== Protein composition of skeletal muscle mitochondria from wild-type control mice (Mus musculus) (rows 1–167 of 335) ==

Mitochondria were isolated from the skeletal muscle of wild-type control mice. Proteins were quantified by label-free LC-MS/MS.

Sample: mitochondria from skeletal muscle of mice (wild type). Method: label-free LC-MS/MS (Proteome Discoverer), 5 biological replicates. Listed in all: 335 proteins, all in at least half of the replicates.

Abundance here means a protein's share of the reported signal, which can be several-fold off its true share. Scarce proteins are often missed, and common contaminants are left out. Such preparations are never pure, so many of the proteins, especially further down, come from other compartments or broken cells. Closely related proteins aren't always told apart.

rank	gene	accession	name	abundance (%)	usual_location
1	Mdh2	P08249	Malate dehydrogenase, mitochondrial	7.4	mitochondrion
2	Atp5f1b	P56480	ATP synthase F(1) complex catalytic subunit beta, mitochondrial	5	mitochondrion
3	Slc25a4	P48962	ADP/ATP translocase 1	4.1	mitochondrion and membrane
4	Aco2	Q99KI0	Aconitate hydratase, mitochondrial	3.5	mitochondrion
5	Cox5a	P12787	Cytochrome c oxidase subunit 5A, mitochondrial	2.3	mitochondrion
6	Atp5pd	Q9DCX2	ATP synthase peripheral stalk subunit d, mitochondrial	2.1	mitochondrion
7	Cycs	P62897	Cytochrome c, somatic	1.6	mitochondrion
8	Vdac1	Q60932	Non-selective voltage-gated ion channel VDAC1	1.6	mitochondrion and cell membrane
9	Cox6b1	P56391	Cytochrome c oxidase subunit 6B1	1.5	mitochondrion
10	Cox6c	Q9CPQ1	Cytochrome c oxidase subunit 6C	1.3	mitochondrion
11	Atp5c1	A2AKU9	ATP synthase subunit gamma	1.3	
12	Atp5f1d	Q9D3D9	ATP synthase F(1) complex subunit delta, mitochondrial	1.2	mitochondrion
13	Ndufb11	O09111	NADH dehydrogenase [ubiquinone] 1 beta subcomplex subunit 11, mitochondrial	1.2	mitochondrion
14	Ckmt2	Q6P8J7	Creatine kinase S-type, mitochondrial	1.2	mitochondrion
15	Uqcrfs1	Q9CR68	Cytochrome b-c1 complex subunit Rieske, mitochondrial	1.1	mitochondrion
16	Got2	P05202	Aspartate aminotransferase, mitochondrial	1	mitochondrion and cell membrane
17	Uqcrc2	Q9DB77	Cytochrome b-c1 complex subunit 2, mitochondrial	1	mitochondrion
18	Sucla2	Q9Z2I9	Succinate--CoA ligase [ADP-forming] subunit beta, mitochondrial	0.99	mitochondrion
19	Idh3b	Q91VA7	Isocitrate dehydrogenase	0.99	
20	Pdha1	P35486	Pyruvate dehydrogenase E1 component subunit alpha, somatic form, mitochondrial	0.98	mitochondrion
21	Dlat	Q8BMF4	Dihydrolipoyllysine-residue acetyltransferase component of pyruvate dehydrogenase complex, mitochondrial	0.97	mitochondrion
22	Etfb	Q9DCW4	Electron transfer flavoprotein subunit beta	0.97	mitochondrion
23	Uqcrb	Q9CQB4	Cytochrome b-c1 complex subunit 7	0.95	
24	Hadha	Q8BMS1	Trifunctional enzyme subunit alpha, mitochondrial	0.93	mitochondrion
25	Dld	O08749	Dihydrolipoyl dehydrogenase, mitochondrial	0.93	mitochondrion and nucleus
26	Cs	Q9CZU6	Citrate synthase, mitochondrial	0.92	mitochondrion
27	Atp5pb	Q9CQQ7	ATP synthase peripheral stalk subunit b, mitochondrial	0.91	mitochondrion
28	Pdhb	Q9D051	Pyruvate dehydrogenase E1 component subunit beta, mitochondrial	0.86	mitochondrion
29	Mtco2	P00405	Cytochrome c oxidase subunit 2	0.84	mitochondrion
30	Idh3g	P70404	Isocitrate dehydrogenase [NAD] subunit gamma 1, mitochondrial	0.76	mitochondrion
31	Ndufs6	P52503	NADH dehydrogenase [ubiquinone] iron-sulfur protein 6, mitochondrial	0.74	mitochondrion
32	Hadhb	Q99JY0	Trifunctional enzyme subunit beta, mitochondrial	0.7	mitochondrion and endoplasmic reticulum
33	Idh3a	A0A1L1STE6	Isocitrate dehydrogenase	0.69	
34	Acat1	Q8QZT1	Acetyl-CoA acetyltransferase, mitochondrial	0.68	mitochondrion
35	Etfa	Q99LC5	Electron transfer flavoprotein subunit alpha, mitochondrial	0.68	mitochondrion
36	Cox7a1	P56392	Cytochrome c oxidase subunit 7A1, mitochondrial	0.68	mitochondrion
37	Sdha	Q8K2B3	Succinate dehydrogenase [ubiquinone] flavoprotein subunit, mitochondrial	0.67	mitochondrion
38	Uqcrc1	Q9CZ13	Cytochrome b-c1 complex subunit 1, mitochondrial	0.67	mitochondrion
39	Uqcrq	Q9CQ69	Cytochrome b-c1 complex subunit 8	0.65	mitochondrion
40	Acaa2	Q8BWT1	3-ketoacyl-CoA thiolase, mitochondrial	0.64	mitochondrion
41	Hspd1	P63038	60 kDa heat shock protein, mitochondrial	0.64	mitochondrion
42	Atp5po	Q9DB20	ATP synthase peripheral stalk subunit OSCP, mitochondrial	0.63	mitochondrion
43	Idh2	P54071	Isocitrate dehydrogenase [NADP], mitochondrial	0.62	mitochondrion
44	Ndufa12	Q7TMF3	NADH dehydrogenase [ubiquinone] 1 alpha subcomplex subunit 12	0.6	mitochondrion
45	Slc25a3	G5E902	Phosphate carrier protein, mitochondrial	0.6	
46	Ndufv1	D3YUM1	NADH dehydrogenase [ubiquinone] flavoprotein 1, mitochondrial	0.59	
47	Acadvl	P50544	Very long-chain specific acyl-CoA dehydrogenase, mitochondrial	0.59	mitochondrion
48	Ndufa4	Q62425	Cytochrome c oxidase subunit NDUFA4	0.58	mitochondrion
49	Cyc1	Q9D0M3	Cytochrome c1, heme protein, mitochondrial	0.56	mitochondrion
50	Cox4i1	P19783	Cytochrome c oxidase subunit 4 isoform 1, mitochondrial	0.56	mitochondrion
51	Atp2a1	Q8R429	Sarcoplasmic/endoplasmic reticulum calcium ATPase 1	0.54	endoplasmic reticulum and sarcoplasmic reticulum membrane
52	Sdhb	Q9CQA3	Succinate dehydrogenase [ubiquinone] iron-sulfur subunit, mitochondrial	0.53	mitochondrion
53	Ndufa8	Q9DCJ5	NADH dehydrogenase [ubiquinone] 1 alpha subcomplex subunit 8	0.53	mitochondrion
54	Ndufa10	Q99LC3	NADH dehydrogenase [ubiquinone] 1 alpha subcomplex subunit 10, mitochondrial	0.52	mitochondrion
55	Ndufs1	Q91VD9	NADH-ubiquinone oxidoreductase 75 kDa subunit, mitochondrial	0.51	mitochondrion
56	Acadl	A0A0R4J083	Long-chain-specific acyl-CoA dehydrogenase, mitochondrial	0.51	
57	Dlst	Q9D2G2	Dihydrolipoyllysine-residue succinyltransferase component of 2-oxoglutarate dehydrogenase complex, mitochondrial	0.49	mitochondrion and nucleus
58	Sod2	P09671	Superoxide dismutase [Mn], mitochondrial	0.49	mitochondrion
59	Hspe1	Q64433	10 kDa heat shock protein, mitochondrial	0.48	mitochondrion
60	Ogdh	Q60597	2-oxoglutarate dehydrogenase complex component E1	0.48	mitochondrion and nucleus
61	Suclg1	Q9WUM5	Succinate--CoA ligase [ADP/GDP-forming] subunit alpha, mitochondrial	0.47	mitochondrion
62	Atp5f1e	P56382	ATP synthase F(1) complex subunit epsilon, mitochondrial	0.45	mitochondrion
63	Atp5me	Q06185	ATP synthase F(0) complex subunit e, mitochondrial	0.44	mitochondrion
64	Hadh	Q61425	Hydroxyacyl-coenzyme A dehydrogenase, mitochondrial	0.44	mitochondrion and nucleus
65	Fh	P97807	Fumarate hydratase, mitochondrial	0.44	mitochondrion and cytoplasm
66	Uqcrh	P99028	Cytochrome b-c1 complex subunit 6, mitochondrial	0.41	mitochondrion
67	Slc25a12	Q8BH59	Electrogenic aspartate/glutamate antiporter SLC25A12, mitochondrial	0.41	mitochondrion
68	Ndufc2	Q9CQ54	NADH dehydrogenase [ubiquinone] 1 subunit C2	0.4	mitochondrion
69	Ndufa6	Q9CQZ5	NADH dehydrogenase [ubiquinone] 1 alpha subcomplex subunit 6	0.39	mitochondrion
70	Ndufv2	Q9D6J6	NADH dehydrogenase [ubiquinone] flavoprotein 2, mitochondrial	0.38	mitochondrion
71	Ndufs4	Q9CXZ1	NADH dehydrogenase [ubiquinone] iron-sulfur protein 4, mitochondrial	0.37	mitochondrion
72	Atp5pf	P97450	ATP synthase peripheral stalk subunit F6, mitochondrial	0.35	mitochondrion
73	Ndufa13	Q9ERS2	NADH dehydrogenase [ubiquinone] 1 alpha subcomplex subunit 13	0.35	mitochondrion and nucleus
74	Tpm1	P58771	Tropomyosin alpha-1 chain	0.35	cytoplasm and cytoskeleton
75	Prdx3	P20108	Thioredoxin-dependent peroxide reductase, mitochondrial	0.34	mitochondrion and cytoplasm
76	Echs1	Q8BH95	Enoyl-CoA hydratase, mitochondrial	0.34	mitochondrion
77	Immt	E9Q800	MICOS complex subunit MIC60	0.33	
78	Vdac2	G3UX26	Voltage-dependent anion-selective channel protein 2	0.33	
79	Acsl1	D3Z041	Long-chain-fatty-acid--CoA ligase 1	0.32	
80	Cox5b	P19536	Cytochrome c oxidase subunit 5B, mitochondrial	0.32	mitochondrion
81	Acadm	P45952	Medium-chain specific acyl-CoA dehydrogenase, mitochondrial	0.31	mitochondrion
82	Acot13	Q9CQR4	Acyl-coenzyme A thioesterase 13	0.31	cytoplasm and cytosol
83	Gatd3	Q9D172	Glutamine amidotransferase-like class 1 domain-containing protein 3, mitochondrial	0.3	mitochondrion
84	Ndufb4	Q9CQC7	NADH dehydrogenase [ubiquinone] 1 beta subcomplex subunit 4	0.3	mitochondrion
85	Ndufs2	Q91WD5	NADH dehydrogenase [ubiquinone] iron-sulfur protein 2, mitochondrial	0.28	mitochondrion
86	Nipsnap2	Q7TMG8	Glioblastoma amplified sequence	0.26	
87	Ndufs5	Q99LY9	NADH dehydrogenase [ubiquinone] iron-sulfur protein 5	0.25	mitochondrion
88	Pdhx	Q8BKZ9	Pyruvate dehydrogenase protein X component, mitochondrial	0.25	mitochondrion
89	Ndufa2	Q9CQ75	NADH dehydrogenase [ubiquinone] 1 alpha subcomplex subunit 2	0.24	mitochondrion
90	Ivd	Q9JHI5	Isovaleryl-CoA dehydrogenase, mitochondrial	0.23	mitochondrion
91	Ndufb10	Q9DCS9	NADH dehydrogenase [ubiquinone] 1 beta subcomplex subunit 10	0.22	mitochondrion
92	Tufm	Q8BFR5	Elongation factor Tu, mitochondrial	0.22	mitochondrion
93	Oxct1	Q9D0K2	Succinyl-CoA:3-ketoacid coenzyme A transferase 1, mitochondrial	0.22	mitochondrion
94	Prdx5	P99029	Peroxiredoxin-5, mitochondrial	0.22	mitochondrion and cytoplasm
95	Aldh6a1	Q9EQ20	Methylmalonate-semialdehyde/malonate-semialdehyde dehydrogenase [acylating], mitochondrial	0.22	mitochondrion
96	Etfdh	Q921G7	Electron transfer flavoprotein-ubiquinone oxidoreductase, mitochondrial	0.21	mitochondrion
97	Chchd3	Q9CRB9	MICOS complex subunit Mic19	0.21	mitochondrion and cytoplasm
98	Ndufa5	Q9CPP6	NADH dehydrogenase [ubiquinone] 1 alpha subcomplex subunit 5	0.21	mitochondrion
99	Atp5j2	F8WHP8	ATP synthase, H+-transporting, mitochondrial F0 complex, subunit F2	0.2	
100	Ndufb5	Q9CQH3	NADH dehydrogenase [ubiquinone] 1 beta subcomplex subunit 5, mitochondrial	0.2	mitochondrion
101	Phb2	O35129	Prohibitin-2	0.2	mitochondrion and cytoplasm
102	Ndufb8	Q9D6J5	NADH dehydrogenase [ubiquinone] 1 beta subcomplex subunit 8, mitochondrial	0.2	mitochondrion
103	Decr1	Q9CQ62	2,4-dienoyl-CoA reductase [(3E)-enoyl-CoA-producing], mitochondrial	0.18	mitochondrion
104	Vdac3	J3QMG3	Voltage-dependent anion-selective channel protein 3	0.18	
105	Coq9	Q8K1Z0	Ubiquinone biosynthesis protein COQ9, mitochondrial	0.17	mitochondrion
106	Phb1	P67778	Prohibitin 1	0.17	mitochondrion and nucleus
107	Ndufv3	Q8BK30	NADH dehydrogenase [ubiquinone] flavoprotein 3, mitochondrial	0.17	mitochondrion
108	Cpt1b	Q924X2	Carnitine O-palmitoyltransferase 1, muscle isoform	0.17	mitochondrion
109	Eci1	P42125	Enoyl-CoA delta isomerase 1, mitochondrial	0.16	mitochondrion
110	Tpm2	P58774	Tropomyosin beta chain	0.16	cytoplasm and cytoskeleton
111	Mpc2	Q9D023	Mitochondrial pyruvate carrier 2	0.16	mitochondrion
112	Ndufa9	A0A0R3P9C8	NADH dehydrogenase [ubiquinone] 1 alpha subcomplex subunit 9, mitochondrial	0.15	
113	Aldh4a1	Q8CHT0	Delta-1-pyrroline-5-carboxylate dehydrogenase, mitochondrial	0.14	mitochondrion
114	Ndufb3	Q9CQZ6	NADH dehydrogenase [ubiquinone] 1 beta subcomplex subunit 3	0.13	mitochondrion
115	Hspa9	P38647	Stress-70 protein, mitochondrial	0.13	mitochondrion and nucleus
116	Grpel1	Q99LP6	GrpE protein homolog 1, mitochondrial	0.13	mitochondrion
117	Myh1	Q5SX40	Myosin-1	0.13	cytoplasm and myofibril
118	Ndufs3	Q9DCT2	NADH dehydrogenase [ubiquinone] iron-sulfur protein 3, mitochondrial	0.13	mitochondrion
119	Kgd4	Q9CQX8	Alpha-ketoglutarate dehydrogenase component 4	0.12	mitochondrion
120	Hibch	Q8QZS1	3-hydroxyisobutyryl-CoA hydrolase, mitochondrial	0.12	mitochondrion
121	Atp5mg	Q9CPQ8	ATP synthase F(0) complex subunit g, mitochondrial	0.12	mitochondrion
122	Crat	H7BX88	Carnitine O-acetyltransferase	0.12	
123	Slc25a11	Q9CR62	Mitochondrial 2-oxoglutarate/malate carrier protein	0.12	mitochondrion
124	Eno3	P21550	Beta-enolase	0.12	cytoplasm
125	Acads	Q07417	Short-chain specific acyl-CoA dehydrogenase, mitochondrial	0.12	mitochondrion
126	Casq1	O09165	Calsequestrin-1	0.1	endoplasmic reticulum and sarcoplasmic reticulum
127	Cisd1	Q91WS0	CDGSH iron-sulfur domain-containing protein 1	0.1	mitochondrion
128	Aldh2	P47738	Aldehyde dehydrogenase, mitochondrial	0.1	mitochondrion
129	Gpd2	Q64521	Glycerol-3-phosphate dehydrogenase, mitochondrial	0.099	mitochondrion
130	C1qbp	Q8R5L1	Complement component 1 Q subcomponent-binding protein, mitochondrial	0.098	
131	Gm49369	F6Y6L6	Predicted gene, 49369	0.089	
132	Cpt2	P52825	Carnitine O-palmitoyltransferase 2, mitochondrial	0.089	mitochondrion
133	Ndufa7	Q9Z1P6	NADH dehydrogenase [ubiquinone] 1 alpha subcomplex subunit 7	0.088	mitochondrion
134	Mybpc2	Q5XKE0	Myosin-binding protein C, fast-type	0.087	
135	Slc25a31	Q3V132	ADP/ATP translocase 4	0.087	mitochondrion and membrane
136	Hsd17b10	Q99N15	17beta-hydroxysteroid dehydrogenase type 10/short chain L-3-hydroxyacyl-CoA dehydrogenase	0.083	
137	Ndufs8	Q8K3J1	NADH dehydrogenase [ubiquinone] iron-sulfur protein 8, mitochondrial	0.079	mitochondrion
138	Glud1	P26443	Glutamate dehydrogenase 1, mitochondrial	0.073	mitochondrion and endoplasmic reticulum
139	Ndufb2	Q9CPU2	NADH dehydrogenase [ubiquinone] 1 beta subcomplex subunit 2, mitochondrial	0.072	mitochondrion
140	Pccb	Q99MN9	Propionyl-CoA carboxylase beta chain, mitochondrial	0.071	mitochondrion
141	Ckm	P07310	Creatine kinase M-type	0.07	cytoplasm
142	Mtch2	Q791V5	Mitochondrial carrier homolog 2	0.07	mitochondrion
143	Uqcr10	Q8R1I1	Cytochrome b-c1 complex subunit 9	0.067	mitochondrion
144	Fech	P22315	Ferrochelatase, mitochondrial	0.065	mitochondrion
145	Fundc2	Q9D6K8	FUN14 domain-containing protein 2	0.065	mitochondrion and nucleus
146	Pdp1	A2AJQ0	[Pyruvate dehydrogenase [acetyl-transferring]]-phosphatase 1, mitochondrial	0.065	
147	Lonp1	Q8CGK3	Lon protease homolog, mitochondrial	0.064	mitochondrion
148	Lrpprc	Q6PB66	Leucine-rich PPR motif-containing protein, mitochondrial	0.062	mitochondrion and nucleus
149	Clybl	Q8R4N0	Citramalyl-CoA lyase, mitochondrial	0.06	mitochondrion
150	Atp5f1a	Q03265	ATP synthase F(1) complex subunit alpha, mitochondrial	0.058	mitochondrion and cell membrane
151	Ndufb7	Q9CR61	NADH dehydrogenase [ubiquinone] 1 beta subcomplex subunit 7	0.057	mitochondrion
152	Samm50	Q8BGH2	Sorting and assembly machinery component 50 homolog	0.055	mitochondrion and cytoplasm
153	Apool	Q78IK4	MICOS complex subunit Mic27	0.055	mitochondrion
154	Pcca	Q91ZA3	Propionyl-CoA carboxylase alpha chain, mitochondrial	0.054	mitochondrion
155	Coq8a	Q60936	Atypical kinase COQ8A, mitochondrial	0.053	mitochondrion
156	Coq10a	A0A1W2P7J1	Coenzyme Q10A	0.052	
157	Suox	Q8R086	Sulfite oxidase, mitochondrial	0.052	mitochondrion
158	Hibadh	Q99L13	3-hydroxyisobutyrate dehydrogenase, mitochondrial	0.05	mitochondrion
159	Aifm1	B1AU25	Apoptosis-inducing factor 1, mitochondrial	0.05	
160	Myh2	G3UW82	Myosin-2	0.05	cytoplasm and myofibril
161	Neb	E9Q1W3	Nebulin	0.048	
162	Sod1	P08228	Superoxide dismutase [Cu-Zn]	0.048	cytoplasm and nucleus
163	Acad9	Q8JZN5	Complex I assembly factor ACAD9, mitochondrial	0.047	mitochondrion
164	Sdhc	Q9CZB0	Succinate dehydrogenase cytochrome b560 subunit, mitochondrial	0.046	mitochondrion
165	Abhd11	Q8K4F5	sn-1-specific diacylglycerol lipase ABHD11	0.046	mitochondrion
166	Opa1	P58281	Dynamin-like GTPase OPA1, mitochondrial	0.045	mitochondrion
167	Bdh1	Q80XN0	D-beta-hydroxybutyrate dehydrogenase, mitochondrial	0.045	mitochondrion

Respiratory chain and ATP synthase subunits, TCA cycle enzymes such as malate dehydrogenase and aconitase, and the pyruvate dehydrogenase complex components Pdha1, Pdhb, Dlat and Dld rank near the top, as expected for a mitochondrial preparation. Mitochondrial creatine kinase (Ckmt2) and the ADP/ATP translocase Slc25a4 are also prominent. However, myofibrillar and cytosolic muscle proteins such as myosin light chain 1/3, skeletal actin and myosin-4 rank among the most abundant proteins, so the preparation carries substantial contamination from the contractile apparatus. ATP synthase alpha appears far lower than the beta subunit, which more likely reflects how peptides were assigned to protein groups than a true imbalance.